FDFT1 (Squalene synthase) in Gallus gallus

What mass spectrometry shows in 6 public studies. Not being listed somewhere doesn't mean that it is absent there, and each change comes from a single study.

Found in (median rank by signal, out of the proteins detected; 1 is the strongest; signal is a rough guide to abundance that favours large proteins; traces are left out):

DT40 cells | #1300 of 5100 (2 studies, 800 to 1800)
brain | #1800 of 6300 (1 study)
liver | #2000 of 5300 (1 study)
chondrogenic micromass culture | #2500 of 5900 (1 study)
midbrain | #3200 of 5800 (1 study)

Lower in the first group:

chondrogenic micromass cultures from chicken embryonic limb bud chondroprogenitor cells | day 15 vs day 1 of chondrogenic culture | 2.9× (n=3)
chondrogenic micromass cultures from chicken embryonic limb bud chondroprogenitor cells | day 6 vs day 1 of chondrogenic culture | 2.6× (n=3)